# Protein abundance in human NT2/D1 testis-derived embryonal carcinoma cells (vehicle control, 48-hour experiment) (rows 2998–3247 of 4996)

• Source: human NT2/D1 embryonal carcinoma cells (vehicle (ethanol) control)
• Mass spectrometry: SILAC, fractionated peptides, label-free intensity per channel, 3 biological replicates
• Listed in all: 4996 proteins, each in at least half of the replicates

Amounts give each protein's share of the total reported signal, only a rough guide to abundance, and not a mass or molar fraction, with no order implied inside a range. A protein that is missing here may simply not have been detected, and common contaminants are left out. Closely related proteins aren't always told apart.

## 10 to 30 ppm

| gene | protein name |
| --- | --- |
| ABHD12 | Lysophosphatidylserine lipase ABHD12 |
| ABI2 | Abl interactor 2 |
| ABT1 | Activator of basal transcription 1 |
| ACOX1 | Peroxisomal acyl-coenzyme A oxidase 1 |
| AMY2B | Alpha-amylase 2B |
| ANK3 | Ankyrin-3 |
| AP3S1 | AP-3 complex subunit sigma-1 |
| APPL1 | DCC-interacting protein 13-alpha |
| ARHGAP35 | Rho GTPase-activating protein 35 |
| ARMC1 | Armadillo repeat-containing protein 1 |
| ARPP19 | cAMP-regulated phosphoprotein 19 |
| ATM | Serine-protein kinase ATM |
| ATP6V0D2 | V-type proton ATPase subunit d 2 |
| ATXN7L3B | Ataxin-7-like protein 3B |
| AURKB | Aurora kinase B |
| BABAM1 | BRISC and BRCA1-A complex member 1 |
| BAIAP2L1 | BAR/IMD domain-containing adapter protein 2-like 1 |
| BCL7B/BCL7A | B-cell CLL/lymphoma 7 protein family member B |
| BICD1 | Protein bicaudal D homolog 1 |
| BUB1 | Mitotic checkpoint serine/threonine-protein kinase BUB1 |
| C11orf54 | Ester hydrolase C11orf54 |
| C11orf68 | UPF0696 protein C11orf68 |
| C1orf198 | Uncharacterized protein C1orf198 |
| CADM1 | Cell adhesion molecule 1 |
| CAMKV | CaM kinase-like vesicle-associated protein |
| CCDC43 | Coiled-coil domain-containing protein 43 |
| CCDC77 | Coiled-coil domain-containing protein 77 |
| CDC23 | Cell division cycle protein 23 homolog |
| CDC26 | Anaphase-promoting complex subunit CDC26 |
| CDC27 | Cell division cycle protein 27 homolog |
| CDC42EP4 | Cdc42 effector protein 4 |
| CDCA7L | Cell division cycle-associated 7-like protein |
| CDK7 | Cyclin-dependent kinase 7 |
| CDKN2AIP | CDKN2A-interacting protein |
| CFDP1 | Craniofacial development protein 1 |
| CHD2 | Chromodomain-helicase-DNA-binding protein 2 |
| CHKA | Choline kinase alpha |
| CHN1 | N-chimaerin |
| CLIC6 | Chloride intracellular channel protein 6 |
| CLIP1 | CAP-Gly domain-containing linker protein 1 |
| CMIP | C-Maf-inducing protein |
| CMSS1 | Protein CMSS1 |
| COIL | Coilin |
| COL1A2 | Collagen alpha-2(I) chain |
| COX20 | Cytochrome c oxidase assembly protein COX20, mitochondrial |
| CRLF3 | Cytokine receptor-like factor 3 |
| CTSA | Lysosomal protective protein |
| DCAF17/KIRREL3 | DDB1- and CUL4-associated factor 17 |
| DCP2 | m7GpppN-mRNA hydrolase |
| DCTD | Deoxycytidylate deaminase |
| DDA1 | DET1- and DDB1-associated protein 1 |
| DDX49 | Probable ATP-dependent RNA helicase DDX49 |
| DDX55 | ATP-dependent RNA helicase DDX55 |
| DIMT1 | Dimethyladenosine transferase |
| DNAAF10 | Dynein axonemal assembly factor 10 |
| DPYSL4 | Dihydropyrimidinase-related protein 4 |
| DRG2 | Developmentally-regulated GTP-binding protein 2 |
| EAF1 | ELL-associated factor 1 |
| ECT2 | Protein ECT2 |
| EEFSEC | Selenocysteine-specific elongation factor |
| EHMT2 | Histone-lysine N-methyltransferase EHMT2 |
| EIF4E2 | Eukaryotic translation initiation factor 4E type 2 |
| ELOVL5 | Very long chain fatty acid elongase 5 |
| EZH2 | Histone-lysine N-methyltransferase EZH2 |
| FLYWCH2 | FLYWCH family member 2 |
| FNBP1 | Formin-binding protein 1 |
| FRA10AC1/PKD2L2 | Protein FRA10AC1 |
| GCC2 | GRIP and coiled-coil domain-containing protein 2 |
| GCLC | Glutamate--cysteine ligase catalytic subunit |
| GEMIN7 | Gem-associated protein 7 |
| GFER | FAD-linked sulfhydryl oxidase ALR |
| GINS3 | DNA replication complex GINS protein PSF3 |
| GNA13 | Guanine nucleotide-binding protein subunit alpha-13 |
| GNAI1 | Guanine nucleotide-binding protein G(i) subunit alpha-1 |
| GPAT4 | Glycerol-3-phosphate acyltransferase 4 |
| GPN3 | GPN-loop GTPase 3 |
| GSE1 | Genetic suppressor element 1 |
| HMG20A | High mobility group protein 20A |
| HMGA1 | High mobility group protein HMG-I/HMG-Y |
| HOOK1 | Protein Hook homolog 1 |
| HSDL2 | Hydroxysteroid dehydrogenase-like protein 2 |
| HSPA13 | Heat shock 70 kDa protein 13 |
| ID1 | DNA-binding protein inhibitor ID-1 |
| IFT80/TRIM59 | Intraflagellar transport protein 80 homolog |
| IGFL4 | Insulin growth factor-like family member 4 |
| IMP4 | U3 small nucleolar ribonucleoprotein protein IMP4 |
| KAT8 | Histone acetyltransferase KAT8 |
| LARP4B | La-related protein 4B |
| LDB1 | LIM domain-binding protein 1 |
| LEO1 | RNA polymerase-associated protein LEO1 |
| LIMA1 | LIM domain and actin-binding protein 1 |
| LUZP1 | Leucine zipper protein 1 |
| LZTFL1 | Leucine zipper transcription factor-like protein 1 |
| MACROD1 | ADP-ribose glycohydrolase MACROD1 |
| MAN2A1 | Alpha-mannosidase 2 |
| MAP2K3 | Dual specificity mitogen-activated protein kinase kinase 3 |
| MED4 | Mediator of RNA polymerase II transcription subunit 4 |
| METTL14 | N(6)-adenosine-methyltransferase non-catalytic subunit METTL14 |
| MIEN1 | Migration and invasion enhancer 1 |
| MIPEP | Mitochondrial intermediate peptidase |
| MMGT1 | ER membrane protein complex subunit 5 |
| MMP15 | Matrix metalloproteinase-15 |
| MNAT1 | CDK-activating kinase assembly factor MAT1 |
| MRI1 | Methylthioribose-1-phosphate isomerase |
| MYO5A | Unconventional myosin-Va |
| NAA20 | N-alpha-acetyltransferase 20 |
| NCAPG2 | Condensin-2 complex subunit G2 |
| NDUFA11 | NADH dehydrogenase [ubiquinone] 1 alpha subcomplex subunit 11 |
| NDUFB3 | NADH dehydrogenase [ubiquinone] 1 beta subcomplex subunit 3 |
| NEMF | Ribosome quality control complex subunit NEMF |
| NGDN | Neuroguidin |
| NHLRC2 | NHL repeat-containing protein 2 |
| NOP9 | Nucleolar protein 9 |
| NQO1 | NAD(P)H dehydrogenase [quinone] 1 |
| NSMCE1 | Non-structural maintenance of chromosomes element 1 homolog |
| NUMB | Protein numb homolog |
| OBSL1 | Obscurin-like protein 1 |
| PALM | Paralemmin-1 |
| PARD3 | Partitioning defective 3 homolog |
| PDLIM5 | PDZ and LIM domain protein 5 |
| PIK3C2A | Phosphatidylinositol 4-phosphate 3-kinase C2 domain-containing subunit alpha |
| PIPOX | Peroxisomal sarcosine oxidase |
| PLS1 | Plastin-1 |
| PLXNA1 | Plexin-A1 |
| PNPLA6 | Patatin-like phospholipase domain-containing protein 6 |
| POLR2M | DNA-directed RNA polymerase II subunit GRINL1A |
| POLR3B | DNA-directed RNA polymerase III subunit RPC2 |
| POLR3C | DNA-directed RNA polymerase III subunit RPC3 |
| POLR3E | DNA-directed RNA polymerase III subunit RPC5 |
| POMK | Protein O-mannose kinase |
| POP7 | Ribonuclease P protein subunit p20 |
| PPP4R1 | Serine/threonine-protein phosphatase 4 regulatory subunit 1 |
| PPP4R3B | Serine/threonine-protein phosphatase 4 regulatory subunit 3B |
| PPP4R4/THSD4 | Serine/threonine-protein phosphatase 4 regulatory subunit 4 |
| PRKAR1B | cAMP-dependent protein kinase type I-beta regulatory subunit |
| PRPF38A | Pre-mRNA-splicing factor 38A |
| PRPF38B | Pre-mRNA-splicing factor 38B |
| PTGIS | Prostacyclin synthase |
| PTX4/ZBTB38 | Pentraxin-4 |
| PURA | Transcriptional activator protein Pur-alpha |
| RAB11FIP1 | Rab11 family-interacting protein 1 |
| RAB34 | Ras-related protein Rab-34 |
| RAB3D | Ras-related protein Rab-3D |
| RAB5B | Ras-related protein Rab-5B |
| RABEP1 | Rab GTPase-binding effector protein 1 |
| RBM38/RBM24 | RNA-binding protein 38 |
| RBM5 | RNA-binding protein 5 |
| REEP5 | Receptor expression-enhancing protein 5 |
| REEP6 | Receptor expression-enhancing protein 6 |
| RHOC | Rho-related GTP-binding protein RhoC |
| RHOT1 | Mitochondrial Rho GTPase 1 |
| RILPL1 | RILP-like protein 1 |
| RIOK2 | Serine/threonine-protein kinase RIO2 |
| RNF181 | E3 ubiquitin-protein ligase RNF181 |
| RRP15 | RRP15-like protein |
| RRP7A | Ribosomal RNA-processing protein 7 homolog A |
| RSL24D1 | Probable ribosome biogenesis protein RLP24 |
| RTF2 | Replication termination factor 2 |
| RXRA/SLC12A1 | Retinoic acid receptor RXR-alpha |
| S100A10 | Protein S100-A10 |
| SAP30 | Histone deacetylase complex subunit SAP30 |
| SCCPDH | Saccharopine dehydrogenase-like oxidoreductase |
| SCYL2 | SCY1-like protein 2 |
| SEC61G | Protein transport protein Sec61 subunit gamma |
| SELENOI | Ethanolaminephosphotransferase 1 |
| SETD1A | Histone-lysine N-methyltransferase SETD1A |
| SFT2D3 | Vesicle transport protein SFT2C |
| SH3GLB2 | Endophilin-B2 |
| SH3KBP1 | SH3 domain-containing kinase-binding protein 1 |
| SLC27A3 | Long-chain fatty acid transport protein 3 |
| SLK | STE20-like serine/threonine-protein kinase |
| SMARCA1 | SWI/SNF-related matrix-associated actin-dependent regulator of chromatin subfamily A member 1 |
| SMG1 | Serine/threonine-protein kinase SMG1 |
| SMG6 | Telomerase-binding protein EST1A |
| SMPDL3B | Acid sphingomyelinase-like phosphodiesterase 3b |
| SNX9 | Sorting nexin-9 |
| SP1 | Transcription factor Sp1 |
| SPINDOC | Spindlin interactor and repressor of chromatin-binding protein |
| SRP19 | Signal recognition particle 19 kDa protein |
| STEEP1 | STING ER exit protein |
| STK38L | Serine/threonine-protein kinase 38-like |
| STRIP1 | Striatin-interacting protein 1 |
| SUDS3 | Sin3 histone deacetylase corepressor complex component SDS3 |
| SUN1 | SUN domain-containing protein 1 |
| SUPT4H1 | Transcription elongation factor SPT4 |
| SYNJ2BP | Synaptojanin-2-binding protein |
| TAF5L | TAF5-like RNA polymerase II p300/CBP-associated factor-associated factor 65 kDa subunit 5L |
| TCF25 | Ribosome quality control complex subunit TCF25 |
| TDRD12 | Putative ATP-dependent RNA helicase TDRD12 |
| TDRD7/NDOR1 | Tudor domain-containing protein 7 |
| THADA | tRNA (32-2'-O)-methyltransferase regulator THADA |
| THEM4 | Acyl-coenzyme A thioesterase THEM4 |
| TJP2 | Tight junction protein 2 |
| TOR1A | Torsin-1A |
| TPRKB | EKC/KEOPS complex subunit TPRKB |
| TRAF2 | TNF receptor-associated factor 2 |
| TRIP10 | Cdc42-interacting protein 4 |
| TRMT6 | tRNA (adenine(58)-N(1))-methyltransferase non-catalytic subunit TRM6 |
| TRUB2 | Pseudouridylate synthase TRUB2, mitochondrial |
| TST | Thiosulfate sulfurtransferase |
| TTC9C | Tetratricopeptide repeat protein 9C |
| UBE2R2 | Ubiquitin-conjugating enzyme E2 R2 |
| UBL5 | Ubiquitin-like protein 5 |
| UBR7 | Putative E3 ubiquitin-protein ligase UBR7 |
| UPF2 | Regulator of nonsense transcripts 2 |
| USP3 | Ubiquitin carboxyl-terminal hydrolase 3 |
| UTP15 | U3 small nucleolar RNA-associated protein 15 homolog |
| UTP18 | U3 small nucleolar RNA-associated protein 18 homolog |
| VPS18 | Vacuolar protein sorting-associated protein 18 homolog |
| VPS25 | Vacuolar protein-sorting-associated protein 25 |
| VPS33A | Vacuolar protein sorting-associated protein 33A |
| WAC | WW domain-containing adapter protein with coiled-coil |
| WDR33 | pre-mRNA 3' end processing protein WDR33 |
| XPC | DNA repair protein complementing XP-C cells |
| YJU2 | Splicing factor YJU2 |
| ZBTB10 | Zinc finger and BTB domain-containing protein 10 |
| ZFPL1 | Zinc finger protein-like 1 |
| ZNF121 | Zinc finger protein 121 |
| ZNF483 | Zinc finger protein 483 |

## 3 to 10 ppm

| symbol | description |
| --- | --- |
| AEBP2 | Zinc finger protein AEBP2 |
| ANGEL2 | Protein angel homolog 2 |
| BACC1 | BPTF-associated chromatin complex component 1 |
| BAG4 | BAG family molecular chaperone regulator 4 |
| BCR | Breakpoint cluster region protein |
| CCDC22 | Coiled-coil domain-containing protein 22 |
| CHD1L | Chromodomain-helicase-DNA-binding protein 1-like |
| CHMP1A | Charged multivesicular body protein 1a |
| CNNM1/ZNF124 | Metal transporter CNNM1 |
| DAXX | Death domain-associated protein 6 |
| DERL1 | Derlin-1 |
| DPM3 | Dolichol-phosphate mannosyltransferase subunit 3 |
| ETV6 | Transcription factor ETV6 |
| IKBKG | NF-kappa-B essential modulator |
| IREB2 | Iron-responsive element-binding protein 2 |
| KIDINS220 | Kinase D-interacting substrate of 220 kDa |
| MCL1 | Induced myeloid leukemia cell differentiation protein Mcl-1 |
| NBPF3/ARB2A | NBPF family member NBPF3 |
| NOS1AP | Carboxyl-terminal PDZ ligand of neuronal nitric oxide synthase protein |
| OTUD7B | OTU domain-containing protein 7B |
| RCC1L | RCC1-like G exchanging factor-like protein |
| RSBN1 | Lysine-specific demethylase 9 |
| RYR2 | Ryanodine receptor 2 |
| SRA1 | Steroid receptor RNA activator 1 |
| STAG1 | Cohesin subunit SA-1 |
| STXBP1 | Syntaxin-binding protein 1 |
| SUMO3 | Small ubiquitin-related modifier 3 |
| TERF2 | Telomeric repeat-binding factor 2 |
| UBE2Z | Ubiquitin-conjugating enzyme E2 Z |
| VPS33B | Vacuolar protein sorting-associated protein 33B |
| WDR73 | Integrator complex assembly factor WDR73 |